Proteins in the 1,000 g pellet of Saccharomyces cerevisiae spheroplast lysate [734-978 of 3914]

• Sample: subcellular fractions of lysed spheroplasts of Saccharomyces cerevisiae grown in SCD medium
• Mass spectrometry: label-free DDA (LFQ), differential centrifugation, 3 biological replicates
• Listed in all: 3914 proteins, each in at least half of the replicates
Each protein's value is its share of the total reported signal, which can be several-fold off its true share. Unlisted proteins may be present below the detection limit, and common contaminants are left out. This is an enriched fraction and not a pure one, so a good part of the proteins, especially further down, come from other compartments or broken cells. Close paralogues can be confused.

734. MRPL4, Large ribosomal subunit protein uL29m [P36517]	0.02%, usual location: mitochondrion
735. YRO2, Protein YRO2 [P38079]	0.02%, usual location: membrane
736. RPA34, DNA-directed RNA polymerase I subunit RPA34 [P47006]	0.02%, usual location: nucleus and nucleolus
737. RPA190, DNA-directed RNA polymerase I subunit RPA190 [P10964]	0.02%, usual location: nucleus and nucleolus
738. DSK2, Ubiquitin domain-containing protein DSK2 [P48510]	0.02%, usual location: nucleus
739. PDR16, Phosphatidylinositol transfer protein PDR16 [P53860]	0.02%, usual location: lipid droplet and microsome membrane
740. GLR1, Glutathione reductase [P41921]	0.02%, usual location: cytoplasm and nucleus
741. VAC7, Vacuolar segregation protein 7 [P53950]	0.02%, usual location: vacuole
742. TPO3, Polyamine transporter 3 [Q06451]	0.02%, usual location: cell membrane
743. SGV1, Serine/threonine-protein kinase BUR1 [P23293]	0.02%, usual location: nucleus
744. ARC35, Actin-related protein 2/3 complex subunit 2 [P53731]	0.02%, usual location: cytoplasm and cytoskeleton
745. OSH7, Oxysterol-binding protein homolog 7 [P38755]	0.02%, usual location: cytoplasm and cell membrane
746. NOP12, Nucleolar protein 12 [Q08208]	0.02%, usual location: nucleus and nucleolus
747. NUP2, Nucleoporin NUP2 [P32499]	0.02%, usual location: nucleus and nuclear pore complex
748. SSP120, Protein SSP120 [P39931]	0.02%
749. MRPL3, Large ribosomal subunit protein mL44 [P36516]	0.02%, usual location: mitochondrion
750. PDR5, Pleiotropic ABC efflux transporter of multiple drugs [P33302]	0.02%, usual location: cell membrane
751. VMA5, V-type proton ATPase subunit C [P31412]	0.02%, usual location: vacuole
752. RMD9, RNA-binding protein RMD9, mitochondrial [P53140]	0.02%, usual location: mitochondrion
753. YGR054W, Eukaryotic translation initiation factor 2A [P53235]	0.019%
754. LSM12, Protein LSM12 [P38828]	0.019%, usual location: cytoplasm and nucleus
755. AIM3, Altered inheritance of mitochondria protein 3 [P38266]	0.019%, usual location: membrane raft
756. YTM1, Ribosome biogenesis protein YTM1 [Q12024]	0.019%, usual location: nucleus and nucleolus
757. RPC19, DNA-directed RNA polymerases I and III subunit RPAC2 [P28000]	0.019%, usual location: nucleus and nucleolus
758. BDF1, Bromodomain-containing factor 1 [P35817]	0.019%, usual location: nucleus
759. EMC2, ER membrane protein complex subunit 2 [P47133]	0.019%, usual location: endoplasmic reticulum
760. SWP1, Dolichyl-diphosphooligosaccharide--protein glycosyltransferase subunit SWP1 [Q02795]	0.019%, usual location: endoplasmic reticulum
761. RSM10, Small ribosomal subunit protein uS10m [Q03201]	0.019%, usual location: mitochondrion
762. MRPL50, Large ribosomal subunit protein bL9m [P53724]	0.019%, usual location: mitochondrion
763. SPC2, Signal peptidase complex subunit 2 [Q04969]	0.019%, usual location: endoplasmic reticulum
764. CRP1, Cruciform DNA-recognizing protein 1 [P38845]	0.019%
765. PET123, Small ribosomal subunit protein mS26 [P17558]	0.019%, usual location: mitochondrion
766. YMR226C, NADP-dependent 3-hydroxy acid dehydrogenase [Q05016]	0.019%, usual location: cytoplasm and nucleus
767. LIP5, Lipoyl synthase, mitochondrial [P32875]	0.019%, usual location: mitochondrion
768. PTH2, Peptidyl-tRNA hydrolase 2 [P34222]	0.019%, usual location: cytoplasm
769. COX15, Heme A synthase COX15 [P40086]	0.019%, usual location: mitochondrion
770. SNL1, HSP70 co-chaperone SNL1 [P40548]	0.019%, usual location: endoplasmic reticulum and nucleus
771. AFG3, Mitochondrial inner membrane m-AAA protease component YTA10 [P39925]	0.019%, usual location: mitochondrion
772. FRS1, Phenylalanine--tRNA ligase beta subunit [P15624]	0.019%, usual location: cytoplasm
773. VPS16, Vacuolar protein sorting-associated protein 16 [Q03308]	0.019%, usual location: cytoplasm and vacuole
774. TMA7, Translation machinery-associated protein 7 [Q3E764]	0.019%, usual location: cytoplasm and nucleus
775. TAT1, Valine/tyrosine/tryptophan amino-acid permease 1 [P38085]	0.019%, usual location: membrane
776. UTP10, U3 small nucleolar RNA-associated protein 10 [P42945]	0.019%, usual location: nucleus and nucleolus
777. AIM46, Altered inheritance of mitochondria protein 46, mitochondrial [P38885]	0.019%, usual location: mitochondrion
778. TSC10, 3-ketodihydrosphingosine reductase TSC10 [P38342]	0.019%, usual location: endoplasmic reticulum
779. CCT2, T-complex protein 1 subunit beta [P39076]	0.019%, usual location: cytoplasm
780. HCR1, Eukaryotic translation initiation factor 3 subunit J [Q05775]	0.019%, usual location: cytoplasm
781. CHC1, Clathrin heavy chain [P22137]	0.019%, usual location: cytoplasmic vesicle membrane and membrane
782. MNN5, Alpha-1,2-mannosyltransferase MNN5 [P46982]	0.019%, usual location: Golgi
783. YCF1, Metal resistance protein YCF1 [P39109]	0.019%, usual location: vacuole
784. RSM23, Small ribosomal subunit protein mS29 [Q01163]	0.019%, usual location: mitochondrion
785. YHR020W, Putative proline--tRNA ligase YHR020W [P38708]	0.019%
786. RER1, Protein RER1 [P25560]	0.019%, usual location: Golgi
787. AGE2, ADP-ribosylation factor GTPase-activating protein effector protein 2 [P40529]	0.019%, usual location: cytoplasm and Golgi
788. UTP13, U3 small nucleolar RNA-associated protein 13 [Q05946]	0.019%, usual location: nucleus and nucleolus
789. NOP13, Nucleolar protein 13 [P53883]	0.019%, usual location: nucleus and nucleolus
790. CIR2, Probable electron transfer flavoprotein-ubiquinone oxidoreductase, mitochondrial [Q08822]	0.018%, usual location: mitochondrion
791. MRP49, Large ribosomal subunit protein mL61 [P32388]	0.018%, usual location: mitochondrion
792. PSG1, PMA1 stabilization in the Golgi protein 1 [P36081]	0.018%, usual location: Golgi and cytoplasmic vesicle
793. UGP1, UTP--glucose-1-phosphate uridylyltransferase [P32861]	0.018%
794. ARE2, Sterol O-acyltransferase 2 [P53629]	0.018%, usual location: endoplasmic reticulum
795. YBR096W, Probable thioesterase YBR096W [P38256]	0.018%
796. OXA1, Mitochondrial inner membrane protein OXA1 [P39952]	0.018%, usual location: mitochondrion
797. GPD1, Glycerol-3-phosphate dehydrogenase [NAD(+)] 1 [Q00055]	0.018%, usual location: cytoplasm and peroxisome
798. GPI16, GPI transamidase component GPI16 [P38875]	0.018%, usual location: endoplasmic reticulum
799. LIA1, Deoxyhypusine hydroxylase [P47120]	0.018%, usual location: cytoplasm and nucleus
800. ARX1, Probable metalloprotease ARX1 [Q03862]	0.018%, usual location: cytoplasm and nucleus
801. OST3, Dolichyl-diphosphooligosaccharide--protein glycosyltransferase subunit 3 [P48439]	0.018%, usual location: endoplasmic reticulum
802. AAT1, Aspartate aminotransferase, mitochondrial [Q01802]	0.018%, usual location: mitochondrion
803. SGT2, Small glutamine-rich tetratricopeptide repeat-containing protein 2 [Q12118]	0.018%, usual location: cytoplasm
804. LSM4, LSM complex subunit LSM4 [P40070]	0.018%, usual location: nucleus and cytoplasm
805. VMA13, V-type proton ATPase subunit H [P41807]	0.018%, usual location: vacuole
806. RSM19, Small ribosomal subunit protein uS19m [P53733]	0.018%, usual location: mitochondrion
807. NOP4, Nucleolar protein 4 [P37838]	0.018%, usual location: nucleus and nucleolus
808. CPR6, Peptidyl-prolyl cis-trans isomerase CPR6 [P53691]	0.018%, usual location: cytoplasm
809. CPA1, Carbamoyl phosphate synthase arginine-specific small chain [P07258]	0.018%, usual location: cytoplasm
810. FMP52, Protein FMP52, mitochondrial [P40008]	0.018%, usual location: mitochondrion
811. SEC21, Coatomer subunit gamma [P32074]	0.018%, usual location: cytoplasm and Golgi
812. TY1B-BL, Transposon Ty1-BL Gag-Pol polyprotein [Q12490]	0.018%, usual location: cytoplasm and nucleus
813. YOR342C, Uncharacterized protein YOR342C [Q12182]	0.018%, usual location: cytoplasm and nucleus
814. MRP51, Small ribosomal subunit protein bS1m [Q02950]	0.018%, usual location: mitochondrion
815. OST5, Dolichyl-diphosphooligosaccharide--protein glycosyltransferase subunit OST5 [Q92316]	0.018%, usual location: endoplasmic reticulum
816. YET1, Endoplasmic reticulum transmembrane protein 1 [P35723]	0.018%, usual location: endoplasmic reticulum
817. RPA135, DNA-directed RNA polymerase I subunit RPA135 [P22138]	0.018%, usual location: nucleus and nucleolus
818. JEM1, DnaJ-like chaperone JEM1 [P40358]	0.018%, usual location: endoplasmic reticulum and nucleus
819. RSN1, Uncharacterized protein RSN1 [Q03516]	0.018%, usual location: membrane
820. SEC27, Coatomer subunit beta' [P41811]	0.018%, usual location: cytoplasm and Golgi
821. ARP2, Actin-related protein 2 [P32381]	0.018%, usual location: cytoplasm and cytoskeleton
822. GLY1, Low specificity L-threonine aldolase [P37303]	0.018%
823. NIC96, Nucleoporin NIC96 [P34077]	0.018%, usual location: nucleus and nuclear pore complex
824. DLD3, D-2-hydroxyglutarate--pyruvate transhydrogenase DLD3 [P39976]	0.018%, usual location: cytoplasm
825. NAS6, Probable 26S proteasome regulatory subunit p28 [P50086]	0.018%
826. MIC26, MICOS subunit MIC26 [P50087]	0.018%, usual location: mitochondrion
827. VPS21, Vacuolar protein sorting-associated protein 21 [P36017]	0.018%, usual location: endosome membrane and mitochondrion
828. SUI3, Eukaryotic translation initiation factor 2 subunit beta [P09064]	0.017%, usual location: cytoplasm and cytosol
829. RAS1, Ras-like protein 1 [P01119]	0.017%, usual location: cell membrane
830. MSC6, Meiotic sister-chromatid recombination protein 6, mitochondrial [Q08818]	0.017%, usual location: mitochondrion
831. TIM21, Mitochondrial import inner membrane translocase subunit TIM21 [P53220]	0.017%, usual location: mitochondrion
832. TYW1, S-adenosyl-L-methionine-dependent tRNA 4-demethylwyosine synthase [Q08960]	0.017%, usual location: endoplasmic reticulum
833. LRG1, Rho-GTPase-activating protein LRG1 [P35688]	0.017%, usual location: cytoplasm and bud
834. CPR7, Peptidyl-prolyl cis-trans isomerase CYP7 [P47103]	0.017%
835. ECM14, Inactive metallocarboxypeptidase ECM14 [P38836]	0.017%, usual location: vacuole and secreted
836. LYS20, Homocitrate synthase, cytosolic isozyme [P48570]	0.017%, usual location: cytoplasm
837. VTC2, Vacuolar transporter chaperone complex subunit 2 [P43585]	0.017%, usual location: vacuole and cytoplasm
838. YDR341C, Arginine--tRNA ligase, cytoplasmic [Q05506]	0.017%, usual location: cytoplasm and cytosol
839. TCD1, tRNA threonylcarbamoyladenosine dehydratase 1 [P38756]	0.017%, usual location: mitochondrion
840. GLN1, Glutamine synthetase [P32288]	0.017%, usual location: cytoplasm
841. MRPS9, Small ribosomal subunit protein uS9m [P38120]	0.017%, usual location: mitochondrion
842. RPN7, 26S proteasome regulatory subunit RPN7 [Q06103]	0.017%, usual location: nucleus
843. TRM1, tRNA (guanine(26)-N(2))-dimethyltransferase, mitochondrial [P15565]	0.017%, usual location: mitochondrion and nucleus
844. SPE3, Spermidine synthase SPE3 [Q12074]	0.017%
845. COT1, Vacuolar zinc transporter COT1 [P32798]	0.017%, usual location: vacuole
846. MRPL23, Large ribosomal subunit protein uL13m [Q12487]	0.017%, usual location: mitochondrion
847. RDI1, Rho GDP-dissociation inhibitor [Q12434]	0.017%, usual location: cytoplasm
848. RSC6, Chromatin structure-remodeling complex protein RSC6 [P25632]	0.017%, usual location: nucleus
849. TRX3, Thioredoxin-3, mitochondrial [P25372]	0.017%, usual location: mitochondrion
850. NUP57, Nucleoporin NUP57 [P48837]	0.017%, usual location: nucleus and nuclear pore complex
851. ARO1, Pentafunctional AROM polypeptide [P08566]	0.017%, usual location: cytoplasm
852. MRPL19, Large ribosomal subunit protein uL11m [P53875]	0.017%, usual location: mitochondrion
853. MRP20, Large ribosomal subunit protein uL23m [P32387]	0.017%, usual location: mitochondrion
854. MPP10, U3 small nucleolar RNA-associated protein MPP10 [P47083]	0.017%, usual location: nucleus and nucleolus
855. MYO2, Myosin-2 [P19524]	0.017%, usual location: bud neck and bud tip
856. SRM1, Guanine nucleotide exchange factor SRM1 [P21827]	0.017%, usual location: nucleus
857. ALG9, Alpha-1,2-mannosyltransferase ALG9 [P53868]	0.017%, usual location: endoplasmic reticulum
858. EDC3, Enhancer of mRNA-decapping protein 3 [P39998]	0.017%, usual location: cytoplasm and p-body
859. MCY1, Putative mitochondrial cysteine synthase [P53206]	0.017%, usual location: mitochondrion
860. MCK1, Protein kinase MCK1 [P21965]	0.017%
861. KTR1, Alpha-1,2 mannosyltransferase KTR1 [P27810]	0.017%, usual location: Golgi
862. MSC3, Meiotic sister-chromatid recombination protein 3 [Q05812]	0.017%, usual location: cell membrane
863. PUF6, Pumilio homology domain family member 6 [Q04373]	0.017%, usual location: bud tip and nucleus
864. ARO8, Aromatic/aminoadipate aminotransferase 1 [P53090]	0.017%, usual location: cytoplasm
865. GET1, Golgi to ER traffic protein 1 [P53192]	0.017%, usual location: endoplasmic reticulum and Golgi
866. DGK1, CTP-dependent diacylglycerol kinase 1 [Q12382]	0.017%, usual location: endoplasmic reticulum and nucleus
867. YPT52, GTP-binding protein YPT52 [P36018]	0.017%, usual location: cell membrane and endoplasmic reticulum
868. EMP70, Transmembrane 9 superfamily member 1 [P32802]	0.017%, usual location: endosome membrane and vacuole
869. NSG2, Protein NSG2 [P53898]	0.016%, usual location: endoplasmic reticulum
870. RSM26, Small ribosomal subunit protein mS42 [P47141]	0.016%, usual location: mitochondrion
871. EMC4, ER membrane protein complex subunit 4 [P53073]	0.016%, usual location: endoplasmic reticulum
872. RIM2, Mitochondrial pyrimidine nucleotide transporter RIM2 [P38127]	0.016%, usual location: mitochondrion
873. TPM1, Tropomyosin-1 [P17536]	0.016%, usual location: cytoplasm and cytoskeleton
874. FUN12, Eukaryotic translation initiation factor 5B [P39730]	0.016%, usual location: cytoplasm
875. NUG1, Nuclear GTP-binding protein NUG1 [P40010]	0.016%, usual location: nucleus
876. UTP15, U3 small nucleolar RNA-associated protein 15 [Q04305]	0.016%, usual location: nucleus and nucleolus
877. MET17, Homocysteine/cysteine synthase [P06106]	0.016%, usual location: cytoplasm
878. EMC3, ER membrane protein complex subunit 3 [P36039]	0.016%, usual location: endoplasmic reticulum
879. VOA1, V0 assembly protein 1 [P53262]	0.016%, usual location: vacuole and endoplasmic reticulum
880. NUP116, Nucleoporin NUP116/NSP116 [Q02630]	0.016%, usual location: nucleus and nuclear pore complex
881. GNP1, High-affinity glutamine permease [P48813]	0.016%, usual location: mitochondrion
882. TIF11, Eukaryotic translation initiation factor 1A [P38912]	0.016%
883. NCR1, NPC intracellular sterol transporter 1-related protein 1 [Q12200]	0.016%, usual location: vacuole
884. ALG12, Dol-P-Man:Man(7)GlcNAc(2)-PP-Dol alpha-1,6-mannosyltransferase [P53730]	0.016%, usual location: endoplasmic reticulum
885. SEC31, Protein transport protein SEC31 [P38968]	0.016%, usual location: cytoplasmic vesicle and copii-coated vesicle membrane
886. RRB1, Ribosome assembly protein RRB1 [Q04225]	0.016%, usual location: nucleus
887. WTM1, Transcriptional modulator WTM1 [Q12363]	0.016%, usual location: cytoplasm and nucleus
888. MRPL33, Large ribosomal subunit protein uL30m [P20084]	0.016%, usual location: mitochondrion
889. MZM1, Mitochondrial zinc maintenance protein 1, mitochondrial [Q03429]	0.016%, usual location: mitochondrion
890. PAT1, Deadenylation-dependent mRNA-decapping factor PAT1 [P25644]	0.016%, usual location: cytoplasm and nucleus
891. YLR419W, Putative ATP-dependent RNA helicase YLR419W [Q06698]	0.016%, usual location: cytoplasm
892. RIF1, Telomere length regulator protein RIF1 [P29539]	0.016%, usual location: nucleus and chromosome
893. MRPS35, Small ribosomal subunit protein mS45 [P53292]	0.016%, usual location: mitochondrion
894. CBP3, Protein CBP3, mitochondrial [P21560]	0.016%, usual location: mitochondrion
895. PAM17, Presequence translocated-associated motor subunit PAM17, mitochondrial [P36147]	0.016%, usual location: mitochondrion
896. SMT3, Ubiquitin-like protein SMT3 [Q12306]	0.016%
897. DEF1, RNA polymerase II degradation factor 1 [P35732]	0.016%, usual location: cytoplasm and nucleus
898. PSD1, Phosphatidylserine decarboxylase proenzyme 1, mitochondrial [P39006]	0.016%, usual location: mitochondrion and lipid droplet
899. URA1, Dihydroorotate dehydrogenase (fumarate) [P28272]	0.016%, usual location: cytoplasm
900. PRE5, Proteasome subunit alpha type-6 [P40302]	0.016%, usual location: cytoplasm and nucleus
901. MRPL40, Large ribosomal subunit protein uL24m [P36534]	0.016%, usual location: mitochondrion
902. SNC2, Synaptobrevin homolog 2 [P33328]	0.016%, usual location: endomembrane system
903. UBC6, Ubiquitin-conjugating enzyme E2 6 [P33296]	0.016%, usual location: endoplasmic reticulum
904. ATP11, Protein ATP11, mitochondrial [P32453]	0.016%, usual location: mitochondrion
905. HLJ1, Protein HLJ1 [P48353]	0.016%
906. HIS4, Histidine biosynthesis trifunctional protein [P00815]	0.016%
907. TRP5, Tryptophan synthase [P00931]	0.016%
908. CLC1, Clathrin light chain [P17891]	0.016%, usual location: cytoplasmic vesicle membrane and membrane
909. ENA2, Sodium/potassium exporting P-type ATPase 2 [Q01896]	0.016%, usual location: cell membrane
910. MPD1, Protein disulfide-isomerase MPD1 [Q12404]	0.016%, usual location: endoplasmic reticulum
911. MRPL1, Large ribosomal subunit protein uL1m [Q04599]	0.016%, usual location: mitochondrion
912. TOM71, Protein TOM71 [P38825]	0.016%, usual location: mitochondrion
913. POM152, Nucleoporin POM152 [P39685]	0.016%, usual location: nucleus and nuclear pore complex
914. SRV2, Adenylyl cyclase-associated protein [P17555]	0.016%, usual location: cytoplasm and cytoskeleton
915. RPO21, DNA-directed RNA polymerase II subunit RPB1 [P04050]	0.015%, usual location: nucleus
916. SEC18, Vesicular-fusion protein SEC18 [P18759]	0.015%, usual location: cytoplasm
917. HSP82, ATP-dependent molecular chaperone HSP82 [P02829]	0.015%, usual location: cytoplasm
918. PRE4, Proteasome subunit beta type-7 [P30657]	0.015%, usual location: cytoplasm and nucleus
919. MRPS5, Small ribosomal subunit protein uS5m [P33759]	0.015%, usual location: mitochondrion
920. RSM28, Small ribosomal subunit protein mS46 [Q03430]	0.015%, usual location: mitochondrion
921. CCT3, T-complex protein 1 subunit gamma [P39077]	0.015%, usual location: cytoplasm
922. MRPL20, Large ribosomal subunit protein mL58 [P22354]	0.015%, usual location: mitochondrion
923. RPB2, DNA-directed RNA polymerase II subunit RPB2 [P08518]	0.015%, usual location: nucleus
924. PHO8, Repressible alkaline phosphatase [P11491]	0.015%, usual location: vacuole and cytoplasm
925. SUR2, Sphingolipid C4-hydroxylase SUR2 [P38992]	0.015%, usual location: endoplasmic reticulum
926. TED1, Protein TED1 [P40533]	0.015%, usual location: endoplasmic reticulum
927. RSM7, Small ribosomal subunit protein uS7m [P47150]	0.015%, usual location: mitochondrion
928. RPN10, 26S proteasome regulatory subunit RPN10 [P38886]	0.015%
929. HOC1, Putative glycosyltransferase HOC1 [P47124]	0.015%, usual location: Golgi
930. HIS1, ATP phosphoribosyltransferase [P00498]	0.015%, usual location: cytoplasm
931. YJU3, Monoglyceride lipase [P28321]	0.015%, usual location: lipid droplet and cytoplasm
932. CCT4, T-complex protein 1 subunit delta [P39078]	0.015%, usual location: cytoplasm
933. YDR476C, Uncharacterized protein YDR476C [Q03362]	0.015%, usual location: endoplasmic reticulum
934. LAC1, Ceramide synthase LAC1 [P28496]	0.015%, usual location: endoplasmic reticulum
935. MRP13, Small ribosomal subunit protein mS27 [P12686]	0.015%, usual location: mitochondrion
936. SFH5, Phosphatidylinositol transfer protein SFH5 [P47008]	0.015%, usual location: cytoplasm and endoplasmic reticulum
937. NUP188, Nucleoporin NUP188 [P52593]	0.015%, usual location: nucleus and nuclear pore complex
938. IMG1, Large ribosomal subunit protein bL19m [P25626]	0.015%, usual location: mitochondrion
939. DNM1, Dynamin-related protein DNM1 [P54861]	0.015%, usual location: mitochondrion
940. CCT7, T-complex protein 1 subunit eta [P42943]	0.015%, usual location: cytoplasm
941. BNA4, Kynurenine 3-monooxygenase [P38169]	0.015%, usual location: mitochondrion
942. PAA1, Polyamine N-acetyltransferase 1 [Q12447]	0.015%, usual location: cytoplasm
943. ROT2, Glucosidase 2 subunit alpha [P38138]	0.015%, usual location: endoplasmic reticulum
944. NIF3, NGG1-interacting factor 3 [P53081]	0.015%, usual location: mitochondrion
945. HNT1, Adenosine 5'-monophosphoramidase HNT1 [Q04344]	0.015%
946. ACH1, Acetyl-CoA hydrolase [P32316]	0.015%, usual location: cytoplasm
947. PTC5, [Pyruvate dehydrogenase [acetyl-transferring]]-phosphatase 1, mitochondrial [Q12511]	0.015%, usual location: mitochondrion
948. PRO2, Gamma-glutamyl phosphate reductase [P54885]	0.015%
949. DYN2, Dynein light chain 1, cytoplasmic [Q02647]	0.015%, usual location: cytoplasm and cytoskeleton
950. YCK1, Casein kinase I homolog 1 [P23291]	0.015%, usual location: cell membrane and mitochondrion
951. RLP7, Ribosome biogenesis protein RLP7 [P40693]	0.015%, usual location: nucleus and nucleolus
952. RPA49, DNA-directed RNA polymerase I subunit RPA49 [Q01080]	0.015%, usual location: nucleus and nucleolus
953. MNN2, Alpha-1,2-mannosyltransferase MNN2 [P38069]	0.015%, usual location: Golgi
954. NRP1, Putative RNA-binding protein involved in heterochromatin assembly [P32770]	0.015%, usual location: chromosome and nucleus
955. PRO3, Pyrroline-5-carboxylate reductase [P32263]	0.015%
956. RNA1, Ran GTPase-activating protein 1 [P11745]	0.015%, usual location: cytoplasm
957. COA3, Cytochrome c oxidase assembly factor 3, mitochondrial [Q3E7B2]	0.015%, usual location: mitochondrion
958. RPN9, 26S proteasome regulatory subunit RPN9 [Q04062]	0.015%
959. GPI17, GPI transamidase component GPI17 [Q04080]	0.015%, usual location: endoplasmic reticulum
960. MRX1, MIOREX complex component 1 [P40050]	0.015%, usual location: mitochondrion
961. ABF1, ARS-binding factor 1 [P14164]	0.015%, usual location: nucleus
962. ATG27, Autophagy-related protein 27 [P46989]	0.015%, usual location: cytoplasmic vesicle membrane and Golgi
963. NIT3, Omega-amidase NIT3 [P49954]	0.015%
964. APT1, Adenine phosphoribosyltransferase 1 [P49435]	0.014%, usual location: cytoplasm and nucleus
965. HXT7/HXT6, High-affinity hexose transporter HXT7 [P39004]	0.014%, usual location: membrane
966. COQ1, Hexaprenyl pyrophosphate synthase, mitochondrial [P18900]	0.014%, usual location: mitochondrion
967. ARO2, Chorismate synthase ARO2 [P28777]	0.014%
968. MCX1, ATP-dependent clpX-like chaperone, mitochondrial [P38323]	0.014%, usual location: mitochondrion
969. AIM24, Altered inheritance of mitochondria protein 24, mitochondrial [P47127]	0.014%, usual location: mitochondrion
970. TIF4632, Eukaryotic initiation factor 4F subunit p130 [P39936]	0.014%, usual location: cytoplasm
971. ARP9, Actin-like protein ARP9 [Q05123]	0.014%, usual location: nucleus
972. PMC1, Calcium-transporting ATPase 2 [P38929]	0.014%, usual location: vacuole
973. RPC10, DNA-directed RNA polymerases I, II, and III subunit RPABC4 [P40422]	0.014%, usual location: nucleus and nucleolus
974. RPT5, 26S proteasome regulatory subunit 6A [P33297]	0.014%, usual location: cytoplasm and nucleus
975. PRE10, Probable proteasome subunit alpha type-7 [P21242]	0.014%, usual location: cytoplasm and nucleus
976. PPZ1, Serine/threonine-protein phosphatase PP-Z1 [P26570]	0.014%
977. NEW1, [NU+] prion formation protein 1 [Q08972]	0.014%, usual location: cytoplasm and nucleus
978. FSH1, Family of serine hydrolases 1 [P38777]	0.014%, usual location: cytoplasm and nucleus